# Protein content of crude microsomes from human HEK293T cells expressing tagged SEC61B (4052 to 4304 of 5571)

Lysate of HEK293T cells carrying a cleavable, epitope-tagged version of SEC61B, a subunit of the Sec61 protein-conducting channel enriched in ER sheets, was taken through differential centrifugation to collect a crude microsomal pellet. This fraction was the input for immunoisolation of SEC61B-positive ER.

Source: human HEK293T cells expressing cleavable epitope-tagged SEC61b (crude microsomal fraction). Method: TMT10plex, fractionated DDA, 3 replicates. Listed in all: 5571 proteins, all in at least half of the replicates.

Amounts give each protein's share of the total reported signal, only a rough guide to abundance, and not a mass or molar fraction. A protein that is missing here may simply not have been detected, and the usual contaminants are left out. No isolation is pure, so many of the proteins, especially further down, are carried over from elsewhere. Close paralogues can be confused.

NBR1 (Next to BRCA1 gene 1 protein): 12 ppm, usual location: cytoplasm and cytoplasmic vesicle; PPP2R5E (Serine/threonine-protein phosphatase 2A 56 kDa regulatory subunit epsilon isoform): 12 ppm, usual location: cytoplasm; DIPK2A (Divergent protein kinase domain 2A): 12 ppm, usual location: cytoplasmic vesicle and copi-coated vesicle; CDC16 (Cell division cycle protein 16 homolog): 12 ppm, usual location: cytoplasm and cytoskeleton; PAIP1 (Polyadenylate-binding protein-interacting protein 1): 12 ppm, usual location: cytoplasm; PRCP (Lysosomal Pro-X carboxypeptidase): 12 ppm, usual location: lysosome; TMEM237 (Transmembrane protein 237): 12 ppm, usual location: membrane and cell projection; FERMT2 (Fermitin family homolog 2): 12 ppm, usual location: cytoplasm and cell cortex; UNC5B (Netrin receptor UNC5B): 12 ppm, usual location: cell membrane and membrane raft; PMVK (Phosphomevalonate kinase): 12 ppm, usual location: cytoplasm and cytosol; KDM6A (Lysine-specific demethylase 6A): 12 ppm, usual location: nucleus; KIF13A (Kinesin-like protein KIF13A): 11 ppm, usual location: cytoplasm and cytoskeleton; REL (Proto-oncogene c-Rel): 11 ppm, usual location: nucleus; BIRC2 (Baculoviral IAP repeat-containing protein 2): 11 ppm, usual location: cytoplasm and nucleus; WWP2 (NEDD4-like E3 ubiquitin-protein ligase WWP2): 11 ppm, usual location: nucleus; INTS8 (Integrator complex subunit 8): 11 ppm, usual location: nucleus and chromosome; BCKDHA (2-oxoisovalerate dehydrogenase subunit alpha, mitochondrial): 11 ppm, usual location: mitochondrion; SPC25 (Kinetochore protein Spc25): 11 ppm, usual location: nucleus and chromosome; LAMP2 (Lysosome-associated membrane glycoprotein 2): 11 ppm, usual location: lysosome and endosome membrane; CLIC4 (Chloride intracellular channel protein 4): 11 ppm, usual location: cytoplasm and cytoskeleton.
TMEM128 (Transmembrane protein 128): 11 ppm, usual location: membrane; ZNHIT6 (Box C/D snoRNA protein 1): 11 ppm; DIABLO (Diablo IAP-binding mitochondrial protein): 11 ppm, usual location: mitochondrion and cytoplasm; TMCC2 (Transmembrane and coiled-coil domains protein 2): 11 ppm, usual location: endoplasmic reticulum; PPFIBP1 (Liprin-beta-1): 11 ppm, usual location: cytoplasm and cell cortex; NAV1 (Neuron navigator 1): 11 ppm, usual location: cytoplasm and cytoskeleton; HPF1 (Histone PARylation factor 1): 11 ppm, usual location: chromosome and nucleus; GIT1 (ARF GTPase-activating protein GIT1): 11 ppm, usual location: cytoplasm and synapse; GINS3 (DNA replication complex GINS protein PSF3): 11 ppm, usual location: nucleus and chromosome; EIF2B2 (Translation initiation factor eIF2B subunit beta): 11 ppm, usual location: cytoplasm and cytosol; ALG14 (UDP-N-acetylglucosamine transferase subunit ALG14): 11 ppm, usual location: endoplasmic reticulum; PCIF1 (mRNA (2'-O-methyladenosine-N(6)-)-methyltransferase): 11 ppm, usual location: nucleus; SNX30 (Sorting nexin-30): 11 ppm, usual location: early endosome membrane; RFC3 (Replication factor C subunit 3): 11 ppm, usual location: nucleus; NADK2 (NAD kinase 2, mitochondrial): 11 ppm, usual location: mitochondrion; RABGEF1 (Rab5 GDP/GTP exchange factor): 11 ppm, usual location: cytoplasm and early endosome; OTUD7B (OTU domain-containing protein 7B): 11 ppm, usual location: cytoplasm and nucleus; KIF1A (Kinesin-like protein KIF1A): 11 ppm, usual location: cytoplasm and cytoskeleton; WDR13 (WD repeat-containing protein 13): 11 ppm, usual location: nucleus; CFAP410 (Cilia- and flagella-associated protein 410): 11 ppm, usual location: mitochondrion and cytoplasm.
LEO1 (RNA polymerase-associated protein LEO1): 11 ppm, usual location: nucleus; ITGA5 (Integrin alpha-5): 11 ppm, usual location: cell membrane and cell junction; NFS1 (Cysteine desulfurase): 11 ppm, usual location: mitochondrion and cytoplasm; TAB2 (TGF-beta-activated kinase 1 and MAP3K7-binding protein 2): 11 ppm, usual location: membrane and endosome membrane; AP3S2 (AP-3 complex subunit sigma-2): 11 ppm, usual location: Golgi and cytoplasmic vesicle membrane; POLDIP3 (Polymerase delta-interacting protein 3): 11 ppm, usual location: nucleus and cytoplasm; CIP2A (Protein CIP2A): 11 ppm, usual location: cytoplasm and chromosome; ARL2BP (ADP-ribosylation factor-like protein 2-binding protein): 11 ppm, usual location: cytoplasm and mitochondrion; ATP13A3 (Polyamine-transporting ATPase 13A3): 11 ppm, usual location: recycling endosome membrane and early endosome membrane; LIPA (Lysosomal acid lipase/cholesteryl ester hydrolase): 11 ppm, usual location: lysosome; PPM1A (Protein phosphatase 1A): 11 ppm, usual location: nucleus and cytoplasm; KLHL11 (Kelch-like protein 11): 11 ppm; PARP2 (Poly [ADP-ribose] polymerase 2): 11 ppm, usual location: nucleus and chromosome; PPP3CB (Serine/threonine-protein phosphatase 2B catalytic subunit beta isoform): 11 ppm, usual location: cytoplasm; PDCD4 (Programmed cell death protein 4): 11 ppm, usual location: nucleus and cytoplasm; SCLT1 (Sodium channel and clathrin linker 1): 11 ppm, usual location: cytoplasm and cytoskeleton; RP2 (Protein XRP2): 11 ppm, usual location: cell membrane and cell projection; BCORL1 (BCL-6 corepressor-like protein 1): 11 ppm, usual location: nucleus; NDUFA2 (NADH dehydrogenase [ubiquinone] 1 alpha subcomplex subunit 2): 11 ppm, usual location: mitochondrion; IL6ST (Interleukin-6 receptor subunit beta): 11 ppm, usual location: cell membrane and secreted.
FDXR (NADPH:adrenodoxin oxidoreductase, mitochondrial): 11 ppm, usual location: mitochondrion; DIP2B (Disco-interacting protein 2 homolog B): 11 ppm, usual location: cell projection and dendrite; OSER1 (Oxidative stress-responsive serine-rich protein 1): 11 ppm; GADD45GIP1 (Large ribosomal subunit protein mL64): 11 ppm, usual location: mitochondrion and nucleus; RHOT2 (Mitochondrial Rho GTPase 2): 11 ppm, usual location: mitochondrion; KLRG2 (Killer cell lectin-like receptor subfamily G member 2): 11 ppm, usual location: membrane; TPGS1 (Tubulin polyglutamylase complex subunit 1): 11 ppm, usual location: cytoplasm and cytoskeleton; SNX4 (Sorting nexin-4): 11 ppm, usual location: early endosome membrane; MID1 (E3 ubiquitin-protein ligase Midline-1): 11 ppm, usual location: cytoplasm and cytoskeleton; PTPRU (Receptor-type tyrosine-protein phosphatase U): 11 ppm, usual location: cell junction and cell membrane; THAP12 (52 kDa repressor of the inhibitor of the protein kinase): 11 ppm; ATF2 (Cyclic AMP-dependent transcription factor ATF-2): 11 ppm, usual location: nucleus and cytoplasm; GGA1 (ADP-ribosylation factor-binding protein GGA1): 11 ppm, usual location: Golgi and endosome membrane; KTI12 (Protein KTI12 homolog): 11 ppm; NTHL1 (Endonuclease III-like protein 1): 11 ppm, usual location: nucleus and mitochondrion; DCBLD2 (Discoidin, CUB and LCCL domain-containing protein 2): 11 ppm, usual location: membrane; GFM2 (Ribosome-releasing factor 2, mitochondrial): 11 ppm, usual location: mitochondrion; IFT27 (Intraflagellar transport protein 27 homolog): 11 ppm, usual location: cell projection and cilium; ZNF658 (Zinc finger protein 658): 11 ppm, usual location: nucleus; CHST14 (Carbohydrate sulfotransferase 14): 11 ppm, usual location: Golgi.
ACSL1 (Long-chain-fatty-acid--CoA ligase 1): 11 ppm, usual location: mitochondrion and peroxisome; EPS8 (Epidermal growth factor receptor kinase substrate 8): 11 ppm, usual location: cytoplasm and cell cortex; NSMCE2 (E3 SUMO-protein ligase NSE2): 11 ppm, usual location: nucleus and chromosome; NCR3LG1 (Natural cytotoxicity triggering receptor 3 ligand 1): 11 ppm, usual location: cell membrane; SMG7 (Nonsense-mediated mRNA decay factor SMG7): 11 ppm, usual location: cytoplasm and nucleus; LPGAT1 (Acyl-CoA:lysophosphatidylglycerol acyltransferase 1): 11 ppm, usual location: endoplasmic reticulum; DIP2C (Disco-interacting protein 2 homolog C): 11 ppm; TMEM134 (Transmembrane protein 134): 11 ppm, usual location: membrane and cytoplasm; ABCC1 (Multidrug resistance-associated protein 1): 11 ppm, usual location: cell membrane and basolateral cell membrane; KIF13B (Kinesin-like protein KIF13B): 11 ppm, usual location: cytoplasm and cytoskeleton; SCYL1 (N-terminal kinase-like protein): 11 ppm, usual location: cytoplasm and cytoskeleton; TERF2 (Telomeric repeat-binding factor 2): 11 ppm, usual location: nucleus and chromosome; SEPTIN3 (Neuronal-specific septin-3): 11 ppm, usual location: cytoplasm and cytoskeleton; RELT (Tumor necrosis factor receptor superfamily member 19L): 11 ppm, usual location: cell membrane and cytoplasm; UBE2S (Ubiquitin-conjugating enzyme E2 S): 11 ppm; ACTR6 (Actin-related protein 6): 11 ppm, usual location: cytoplasm and cytoskeleton; AMER1 (APC membrane recruitment protein 1): 11 ppm, usual location: cytoplasm and cell membrane; PSME4 (Proteasome activator complex subunit 4): 11 ppm, usual location: cytoplasm and cytosol; MEMO1 (Protein MEMO1): 11 ppm; SAP130 (Histone deacetylase complex subunit SAP130): 11 ppm, usual location: nucleus.
TYW1 (S-adenosyl-L-methionine-dependent tRNA 4-demethylwyosine synthase TYW1): 11 ppm; PRC1 (Protein regulator of cytokinesis 1): 11 ppm, usual location: nucleus and cytoplasm; MRPL13 (Large ribosomal subunit protein uL13m): 11 ppm, usual location: mitochondrion; CTDP1 (RNA polymerase II subunit A C-terminal domain phosphatase): 11 ppm, usual location: nucleus and cytoplasm; HOOK2 (Protein Hook homolog 2): 11 ppm, usual location: cytoplasm and cytoskeleton; ZKSCAN8 (Zinc finger protein with KRAB and SCAN domains 8): 11 ppm, usual location: nucleus; SNAPC4 (snRNA-activating protein complex subunit 4): 11 ppm, usual location: nucleus; HMCES (Abasic site processing protein HMCES): 11 ppm, usual location: chromosome; CEP295 (Centrosomal protein of 295 kDa): 11 ppm, usual location: cytoplasm and cytoskeleton; CHTOP (Chromatin target of PRMT1 protein): 11 ppm, usual location: nucleus and nucleolus; CCDC43 (Coiled-coil domain-containing protein 43): 11 ppm; ZNF593 (Zinc finger protein 593): 11 ppm, usual location: nucleus and nucleolus; CANT1 (Soluble calcium-activated nucleotidase 1): 11 ppm, usual location: endoplasmic reticulum and Golgi; NGLY1 (Peptide-N(4)-(N-acetyl-beta-glucosaminyl)asparagine amidase): 11 ppm, usual location: cytoplasm; RBSN (Rabenosyn-5): 10 ppm, usual location: cell membrane and early endosome membrane; RALGAPA1 (Ral GTPase-activating protein subunit alpha-1): 10 ppm, usual location: cytoplasm and nucleus; SCO2 (Protein SCO2 homolog, mitochondrial): 10 ppm, usual location: mitochondrion; AURKB (Aurora kinase B): 10 ppm, usual location: nucleus and chromosome; COX7C (Cytochrome c oxidase subunit 7C, mitochondrial): 10 ppm, usual location: mitochondrion; FRAS1 (Extracellular matrix organizing protein FRAS1): 10 ppm, usual location: cell membrane.
JUN (Transcription factor Jun): 10 ppm, usual location: nucleus; ELP2 (Elongator complex protein 2): 10 ppm, usual location: cytoplasm and nucleus; CNTN1 (Contactin-1): 10 ppm, usual location: cell membrane; ARF6 (ADP-ribosylation factor 6): 10 ppm, usual location: cytoplasm and cytosol; NHERF2 (Na(+)/H(+) exchange regulatory cofactor NHE-RF2): 10 ppm, usual location: endomembrane system and nucleus; FAM219B (Protein FAM219B): 10 ppm; VPS13D (Intermembrane lipid transfer protein VPS13D): 10 ppm; BBS7 (BBSome complex member BBS7): 10 ppm, usual location: cell projection and cilium membrane; UBE2Q1 (Ubiquitin-conjugating enzyme E2 Q1): 10 ppm, usual location: nucleus and cell projection; GCDH (Glutaryl-CoA dehydrogenase, mitochondrial): 10 ppm, usual location: mitochondrion; GPT2 (Alanine aminotransferase 2): 10 ppm; SELENOS (Selenoprotein S): 10 ppm, usual location: endoplasmic reticulum and cytoplasm; CTNNB1 (Catenin beta-1): 10 ppm, usual location: cytoplasm and nucleus; LIMS1 (LIM and senescent cell antigen-like-containing domain protein 1): 10 ppm, usual location: cell junction and focal adhesion; MKLN1 (Muskelin): 10 ppm, usual location: cytoplasm and cytosol; LRIG1 (Leucine-rich repeats and immunoglobulin-like domains protein 1): 10 ppm, usual location: cell membrane; HIBADH (3-hydroxyisobutyrate dehydrogenase, mitochondrial): 10 ppm, usual location: mitochondrion; DNM3 (Dynamin-3): 10 ppm, usual location: cytoplasm and cytoskeleton; GPR89A (Golgi pH regulator A): 10 ppm, usual location: Golgi; TGFB1 (Transforming growth factor beta-1 proprotein): 10 ppm, usual location: secreted and extracellular space.
CST3 (Cystatin-C): 10 ppm, usual location: secreted; SLITRK5 (SLIT and NTRK-like protein 5): 10 ppm, usual location: membrane; PPIL2 (RING-type E3 ubiquitin-protein ligase PPIL2): 10 ppm, usual location: nucleus; XXYLT1 (Xyloside xylosyltransferase 1): 10 ppm, usual location: endoplasmic reticulum; PGM2L1 (Glucose 1,6-bisphosphate synthase): 10 ppm, usual location: cytoplasm and cytosol; POLR2M (DNA-directed RNA polymerase II subunit GRINL1A): 10 ppm, usual location: nucleus; JMY (Junction-mediating and -regulatory protein): 10 ppm, usual location: nucleus and cytoplasmic vesicle; DEPDC1 (DEP domain-containing protein 1A): 10 ppm, usual location: nucleus; CABLES1 (CDK5 and ABL1 enzyme substrate 1): 10 ppm, usual location: nucleus and cytoplasm; MICU1 (Calcium uptake protein 1, mitochondrial): 10 ppm, usual location: mitochondrion; TOP3A (DNA topoisomerase 3-alpha): 10 ppm, usual location: mitochondrion; SARS2 (Serine--tRNA ligase, mitochondrial): 10 ppm, usual location: mitochondrion; NUDCD1 (NudC domain-containing protein 1): 10 ppm, usual location: cytoplasm and nucleus; GOLPH3L (Golgi phosphoprotein 3-like): 10 ppm, usual location: Golgi; MFSD9 (Major facilitator superfamily domain-containing protein 9): 10 ppm, usual location: membrane; LAMTOR5 (Ragulator complex protein LAMTOR5): 10 ppm, usual location: lysosome and cytoplasm; FAM204A (Protein FAM204A): 10 ppm; NME3 (Nucleoside diphosphate kinase 3): 10 ppm, usual location: mitochondrion and cytoplasm; GHITM (Growth hormone-inducible transmembrane protein): 10 ppm, usual location: mitochondrion; EIF2AK3 (Eukaryotic translation initiation factor 2-alpha kinase 3): 10 ppm, usual location: endoplasmic reticulum.
ARHGAP5 (Rho GTPase-activating protein 5): 10 ppm, usual location: cytoplasm and cell membrane; CAMK2D (Calcium/calmodulin-dependent protein kinase type II subunit delta): 10 ppm, usual location: cell membrane and sarcolemma; DNAAF2 (Protein kintoun): 10 ppm, usual location: cytoplasm and dynein axonemal particle; PTPRN2 (Receptor-type tyrosine-protein phosphatase N2): 10 ppm, usual location: cytoplasmic vesicle and secretory vesicle membrane; U2AF1L4 (Splicing factor U2AF 26 kDa subunit): 10 ppm, usual location: nucleus and cytoplasm; ING3 (Inhibitor of growth protein 3): 9.9 ppm, usual location: nucleus; PRIM1 (DNA primase small subunit): 9.9 ppm; IWS1 (Protein IWS1 homolog): 9.9 ppm, usual location: nucleus; POLRMT (DNA-directed RNA polymerase, mitochondrial): 9.9 ppm, usual location: mitochondrion; TBC1D20 (TBC1 domain family member 20): 9.9 ppm, usual location: membrane; STMN3 (Stathmin-3): 9.9 ppm, usual location: Golgi and cell projection; FAM171B (Protein FAM171B): 9.9 ppm, usual location: cytoplasmic granule and membrane; SLC25A20 (Mitochondrial carnitine/acylcarnitine carrier protein): 9.9 ppm, usual location: mitochondrion; KMT5B (Histone-lysine N-methyltransferase KMT5B): 9.9 ppm, usual location: nucleus and chromosome; SDF2 (Stromal cell-derived factor 2): 9.9 ppm, usual location: secreted; SLC16A2 (Monocarboxylate transporter 8): 9.8 ppm, usual location: cell membrane and apical cell membrane; ZNF362 (Zinc finger protein 362): 9.8 ppm, usual location: nucleus; PPP4R3B (Serine/threonine-protein phosphatase 4 regulatory subunit 3B): 9.8 ppm, usual location: cytoplasm and cytoskeleton; GMDS (GDP-mannose 4,6 dehydratase): 9.8 ppm; MORF4L2 (Mortality factor 4-like protein 2): 9.8 ppm, usual location: nucleus.
SMG6 (Telomerase-binding protein EST1A): 9.8 ppm, usual location: nucleus and nucleolus; WASH6P (WAS protein family homolog 6): 9.8 ppm, usual location: early endosome membrane and recycling endosome membrane; TTC14 (Tetratricopeptide repeat protein 14): 9.8 ppm; MAP1LC3B2 (Microtubule-associated protein 1 light chain 3 beta 2): 9.8 ppm, usual location: cytoplasmic vesicle and autophagosome membrane; PANK4 (4'-phosphopantetheine phosphatase): 9.8 ppm, usual location: cytoplasm; MAP4K5 (Mitogen-activated protein kinase kinase kinase kinase 5): 9.8 ppm, usual location: cytoplasm; RMI1 (RecQ-mediated genome instability protein 1): 9.8 ppm, usual location: nucleus; RB1CC1 (RB1-inducible coiled-coil protein 1): 9.8 ppm, usual location: nucleus and cytoplasm; FAM169A (Soluble lamin-associated protein of 75 kDa): 9.8 ppm, usual location: nucleus; AAMDC (Mth938 domain-containing protein): 9.8 ppm, usual location: cytoplasm; INTS2 (Integrator complex subunit 2): 9.8 ppm, usual location: nucleus and cytoplasm; HAUS6 (HAUS augmin-like complex subunit 6): 9.8 ppm, usual location: cytoplasm and cytoskeleton; PTPRG (Receptor-type tyrosine-protein phosphatase gamma): 9.7 ppm, usual location: membrane; USP47 (Ubiquitin carboxyl-terminal hydrolase 47): 9.7 ppm, usual location: cytoplasm; RABGGTA (Geranylgeranyl transferase type-2 subunit alpha): 9.7 ppm; PTPN9 (Tyrosine-protein phosphatase non-receptor type 9): 9.7 ppm, usual location: cytoplasm; DNAJC25 (DnaJ homolog subfamily C member 25): 9.7 ppm, usual location: membrane; MGAT4B (Alpha-1,3-mannosyl-glycoprotein 4-beta-N-acetylglucosaminyltransferase B): 9.7 ppm, usual location: Golgi; PRMT7 (Protein arginine N-methyltransferase 7): 9.7 ppm, usual location: cytoplasm and cytosol; SSNA1 (Microtubule nucleation factor SSNA1): 9.7 ppm, usual location: nucleus and cytoplasm.
SNRPD1 (Small nuclear ribonucleoprotein Sm D1): 9.7 ppm, usual location: cytoplasm and cytosol; PVR (Poliovirus receptor): 9.7 ppm, usual location: cell membrane and secreted; BCL11A (BCL11 transcription factor A): 9.7 ppm, usual location: cytoplasm and nucleus; C1orf198 (Uncharacterized protein C1orf198): 9.7 ppm, usual location: cytoplasm; ACOT13 (Acyl-coenzyme A thioesterase 13): 9.6 ppm, usual location: cytoplasm and cytosol; NEDD4L (E3 ubiquitin-protein ligase NEDD4-like): 9.6 ppm, usual location: cytoplasm and Golgi; RING1 (E3 ubiquitin-protein ligase RING1): 9.6 ppm, usual location: nucleus; TSPYL4 (Testis-specific Y-encoded-like protein 4): 9.6 ppm; HAT1 (Histone acetyltransferase type B catalytic subunit): 9.6 ppm, usual location: nucleus and mitochondrion; OGFOD1 (Prolyl 3-hydroxylase OGFOD1): 9.6 ppm, usual location: cytoplasm and nucleus; RMDN3 (Regulator of microtubule dynamics protein 3): 9.6 ppm, usual location: mitochondrion and cytoplasm; FLT1 (Vascular endothelial growth factor receptor 1): 9.6 ppm, usual location: cell membrane and endosome; PAK1 (Serine/threonine-protein kinase PAK 1): 9.6 ppm, usual location: cytoplasm and cell junction; KDM1B (Lysine-specific histone demethylase 2): 9.6 ppm, usual location: nucleus and chromosome; PPP1R8 (Nuclear inhibitor of protein phosphatase 1): 9.6 ppm, usual location: nucleus and cytoplasm; SNIP1 (Smad nuclear-interacting protein 1): 9.6 ppm, usual location: nucleus; ASH2L (Set1/Ash2 histone methyltransferase complex subunit ASH2): 9.6 ppm, usual location: nucleus; HOMER3 (Homer protein homolog 3): 9.6 ppm, usual location: cytoplasm and postsynaptic density; POLE4 (DNA polymerase epsilon subunit 4): 9.5 ppm, usual location: nucleus; BTN2A2 (Butyrophilin subfamily 2 member A2): 9.5 ppm, usual location: membrane.
REPS1 (RalBP1-associated Eps domain-containing protein 1): 9.5 ppm, usual location: membrane and clathrin-coated pit; ZNF609 (Zinc finger protein 609): 9.5 ppm, usual location: nucleus; DPH2 (2-(3-amino-3-carboxypropyl)histidine synthase subunit 2): 9.5 ppm; PHF14 (PHD finger protein 14): 9.5 ppm, usual location: nucleus and chromosome; SLC25A10 (Mitochondrial dicarboxylate carrier): 9.5 ppm, usual location: mitochondrion; FAM20B (Glycosaminoglycan xylosylkinase): 9.5 ppm, usual location: Golgi; KAT8 (Histone acetyltransferase KAT8): 9.5 ppm, usual location: nucleus and chromosome; PUS3 (tRNA pseudouridine(38/39) synthase): 9.5 ppm, usual location: nucleus; EPB41L5 (Band 4.1-like protein 5): 9.4 ppm, usual location: cytoplasm and cell junction; NFX1 (Transcriptional repressor NF-X1): 9.4 ppm, usual location: nucleus; TXN2 (Thioredoxin, mitochondrial): 9.4 ppm, usual location: mitochondrion; ELP3 (Elongator complex protein 3): 9.4 ppm, usual location: cytoplasm and nucleus; ZYX (Zyxin): 9.4 ppm, usual location: cytoplasm and cytoskeleton; MASTL (Serine/threonine-protein kinase greatwall): 9.4 ppm, usual location: cytoplasm and cytoskeleton; GMPR (GMP reductase 1): 9.4 ppm; INTS3 (Integrator complex subunit 3): 9.4 ppm, usual location: nucleus and cytoplasm; PIEZO1 (Piezo-type mechanosensitive ion channel component 1): 9.4 ppm, usual location: endoplasmic reticulum and cell membrane; NOS1AP (Carboxyl-terminal PDZ ligand of neuronal nitric oxide synthase protein): 9.4 ppm, usual location: cell projection and filopodium; NXPH4 (Neurexophilin-4): 9.4 ppm, usual location: secreted; PPME1 (Protein phosphatase methylesterase 1): 9.4 ppm.
VPS52 (Vacuolar protein sorting-associated protein 52 homolog): 9.4 ppm, usual location: Golgi and endosome membrane; CAMSAP3 (Calmodulin-regulated spectrin-associated protein 3): 9.4 ppm, usual location: cytoplasm and cytoskeleton; USE1 (Vesicle transport protein USE1): 9.4 ppm, usual location: endoplasmic reticulum; PTPA (Serine/threonine-protein phosphatase 2A activator): 9.4 ppm, usual location: cytoplasm and nucleus; HPCAL1 (Hippocalcin-like protein 1): 9.3 ppm, usual location: membrane; LAMTOR3 (Ragulator complex protein LAMTOR3): 9.3 ppm, usual location: late endosome membrane; SLC6A8 (Sodium- and chloride-dependent creatine transporter 1): 9.3 ppm, usual location: cell membrane and apical cell membrane; MNAT1 (CDK-activating kinase assembly factor MAT1): 9.3 ppm, usual location: nucleus; GET3 (ATPase GET3): 9.3 ppm, usual location: cytoplasm and endoplasmic reticulum; TXNDC11 (Thioredoxin domain-containing protein 11): 9.3 ppm, usual location: endoplasmic reticulum; CGRRF1 (Cell growth regulator with RING finger domain protein 1): 9.3 ppm, usual location: nucleus and endoplasmic reticulum; NELFCD (Negative elongation factor C/D): 9.3 ppm, usual location: nucleus; GIT2 (ARF GTPase-activating protein GIT2): 9.3 ppm.